Proteins of vacuoles purified from wild-type Saccharomyces cerevisiae [1-343 of 2058]

Vacuoles, the yeast counterpart of lysosomes, were isolated from wild-type baker's yeast grown in SILAC culture and analysed by mass spectrometry. The vacuole is the end point of the endolysosomal pathway, where Rab5 GTPases and their exchange factors organise earlier endosomal traffic. These wild-type vacuoles served as the reference in SILAC comparisons with mutant strains.

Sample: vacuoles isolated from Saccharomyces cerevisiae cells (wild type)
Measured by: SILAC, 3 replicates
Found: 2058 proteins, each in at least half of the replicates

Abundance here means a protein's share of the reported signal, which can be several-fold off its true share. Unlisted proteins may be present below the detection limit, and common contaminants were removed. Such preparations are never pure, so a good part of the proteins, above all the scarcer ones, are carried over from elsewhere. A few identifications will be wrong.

gene name	abundance (%)
APE3	4
TEF1	3.5
VMA4	3.3
VMA1	3.3
ILV5	3
PMA1/PMA2	2.2
VMA2	2.1
KAR2	2.1
PDI1	1.9
HSP60	1.8
SSC1	1.8
PEP4	1.6
VPH1	1.4
ENO2	1.4
VMA10	1.2
SSA2	1.2
ACO1	1.1
TDH3	0.99
VTC2	0.88
YBT1	0.78
SSB1	0.76
FAA1	0.71
PRC1	0.68
HSP10	0.67
PHO91	0.67
ERG6	0.67
VMA13	0.62
ZEO1	0.58
PET10	0.57
VMA5	0.54
POR1	0.54
PHO88	0.54
PGK1	0.52
PDC1	0.52
ATP2	0.48
VTC4	0.48
ILV3	0.47
YPT7	0.46
MMF1	0.45
ECM33	0.4
RPS31/RPL40B/RPL40A/…	0.38
VMA6	0.38
ILV2	0.37
YCF1	0.36
AAT2	0.35
VAC8	0.35
SEC4	0.34
VPS1	0.34
PAB1	0.34
ATP1	0.34
VTC3	0.34
FBA1	0.33
MDH1	0.32
PHO8	0.32
ERG11	0.31
LPD1	0.31
RPL8B	0.3
DAP2	0.29
GPM1	0.29
ADH3	0.28
SEC63	0.28
GAS1	0.27
YPT31	0.27
ACC1	0.27
EHT1	0.27
SHM1	0.25
LAT1	0.25
LTV1	0.24
PFF1	0.24
CYB5	0.23
ABF2	0.23
ADH1	0.22
PET9	0.22
SCS2	0.22
FET5	0.22
CRN1	0.21
KES1	0.21
RPL7A/RPL7B	0.21
RPP2A	0.21
PRB1	0.21
HYP2	0.21
EFT1	0.21
TCB3	0.21
SEC17	0.2
BAT1	0.2
CBR1	0.2
CDC19	0.2
IDP1	0.19
CPR3	0.19
YHB1	0.19
MIS1	0.18
ERG1	0.18
PIL1	0.18
BGL2	0.18
APE1	0.18
BPT1	0.17
ATG27	0.17
RPL5	0.17
VNX1	0.17
PDR16	0.17
RPP2B	0.17
MRH1	0.17
MNP1	0.17
SPF1	0.16
RTN1	0.16
QCR2	0.16
NDE1	0.16
NYV1	0.15
ALD4	0.15
SSS1	0.15
YDJ1	0.15
MSC1	0.15
ATP5	0.15
MDH3	0.15
CPR5	0.15
PMT1	0.15
CPS1	0.15
RPS19B/RPS19A	0.15
RPL6B	0.15
ACT1	0.14
PDB1	0.14
RPL3	0.14
YEF3	0.14
KOG1	0.14
SUP35	0.14
SOD2	0.14
NCP1	0.14
VMA7	0.13
MAM3	0.13
CIT1	0.13
RPS1A	0.13
RPL11B/RPL11A	0.13
GTT1	0.13
TIM50	0.13
SAC1	0.13
SSA1	0.13
IDH2	0.12
LSP1	0.12
TOM70	0.12
CDC3	0.12
LHS1	0.12
ERG9	0.12
PDA1	0.12
MRPL23	0.12
IDH1	0.12
PMC1	0.12
VTC5	0.12
TUF1	0.12
LSC2	0.12
ALD5	0.12
MCR1	0.12
TIM10	0.12
SLC1	0.11
KGD1	0.11
RPL28	0.11
YPT1	0.11
HSC82	0.11
COR1	0.11
CPR1	0.11
SSE1	0.11
AIM9	0.11
SCP160	0.11
PHB1	0.11
MGE1	0.11
RPS12	0.11
TPI1	0.11
RIM1	0.11
RPL9A	0.11
PEX14	0.11
RPL4A	0.1
ILV1	0.1
ATP14	0.1
TOM40	0.1
FRA1	0.1
ERG3	0.099
PDX1	0.098
GDI1	0.098
BFR1	0.098
STM1	0.098
GET3	0.098
PCS60	0.097
IST2	0.095
RPP0	0.094
TOM5	0.093
NOP56	0.092
ELO3	0.092
PIM1	0.091
PGI1	0.091
GRX5	0.09
SBP1	0.09
RPL27A/RPL27B	0.09
CCC1	0.089
RPL31A	0.088
LSC1	0.088
SIS1	0.087
SRP101	0.087
MDM38	0.087
YNR021W	0.087
TCB1	0.086
OLE1	0.086
ENA2	0.086
ATP3	0.085
FAA4	0.085
RPP1B	0.083
SEY1	0.082
ERG26	0.082
PPN1	0.081
CHO2	0.08
HSP78	0.079
YCK3	0.078
RPS3	0.078
DPM1	0.077
RPL12B/RPL12A	0.077
COX4	0.076
SUP45	0.076
COX6	0.075
ATP4	0.074
MYO2	0.073
IPP1	0.073
VMA8	0.073
RPS21B/RPS21A	0.073
RPL17B/RPL17A	0.073
ACO2	0.073
CIR1	0.072
MNN2	0.072
CRP1	0.072
RPL35B/RPL35A	0.071
CDC48	0.071
YCP4	0.071
CDC42	0.071
GAS3	0.07
FKS1	0.07
HXK2	0.07
TDH2	0.07
TY1B-PR1/TY1B-ML1/TY1B-PR2/…	0.069
AIM6	0.069
FET3	0.068
RPS5	0.068
IMD3	0.068
SCS7	0.067
SSO1	0.067
TKL1	0.067
MSC7	0.067
CMD1	0.067
NSP1	0.067
TIM44	0.066
RPS18B/RPS18A	0.066
PDR5	0.066
VBA4	0.065
TMA19	0.065
GCV3	0.065
LAP3	0.064
RPS10A/RPS10B	0.064
GSF2	0.063
BMH1	0.063
MSS116	0.063
LYS4	0.063
SSO2	0.063
ERG5	0.062
RTC5	0.062
OST1	0.061
UTR2	0.061
PEP5	0.061
ARG7	0.061
ACP1	0.061
VPS62	0.061
RPS2	0.061
TOR1	0.06
CCP1	0.06
RPL21B	0.06
MAE1	0.06
RPS11B/RPS11A	0.059
RPP1A	0.059
LYS12	0.059
ADP1	0.059
HMG1	0.059
RPL6A	0.058
RPS20	0.058
VAM3	0.058
CYM1	0.058
MAM33	0.057
CDS1	0.057
RPS6B/RPS6A	0.057
GCV2	0.057
NUM1	0.057
ALD6	0.057
RAS2	0.056
ERG27	0.056
SHE10	0.055
PEP3	0.055
FUM1	0.055
RPS17B/RPS17A	0.054
EFB1	0.054
SWP1	0.054
DLD2	0.053
SEC66	0.053
MLC1	0.053
YOP1	0.052
PSA1	0.052
MET6	0.052
NPC2	0.052
MAS2	0.052
YJU3	0.052
VPS21	0.052
ALO1	0.051
PEP1	0.051
SOD1	0.051
RPL25	0.051
SLM4	0.05
SNF7	0.05
CDC33	0.05
CDC12	0.05
SYG1	0.049
SAH1	0.048
MNR2	0.048
PMT4	0.048
CWH41	0.048
GCV1	0.048
TIF4631	0.048
RDL2	0.047
NFU1	0.047
LCB4	0.047
NDI1	0.047
ATG42	0.046
FMP42	0.046
CSR1	0.046
HEM15	0.046
LCB1	0.046
PST2	0.045
NUS1	0.045
PGA2	0.045
TCB2	0.044
YET3	0.044
GPP1	0.044
AIM41	0.044
RPS15	0.044
PMT2	0.044
DLD1	0.044
SEC31	0.043
PGA3	0.043
RPL36B	0.043
GND1	0.042
ERP2	0.042

Subunits of the vacuolar proton pump (VMA1, VMA2, VMA4, VPH1) and vacuolar hydrolases such as aminopeptidase Y, saccharopepsin and carboxypeptidase Y rank high, along with the VTC polyphosphate polymerase complex and the vacuolar Rab YPT7. Mitochondrial, endoplasmic reticulum and plasma membrane proteins such as HSP60, KAR2 and PMA1 also rank high, so the preparation carries material from other membranes, as is usual for isolated vacuoles. Values are each protein's share of the total signal in the sample, not absolute amounts.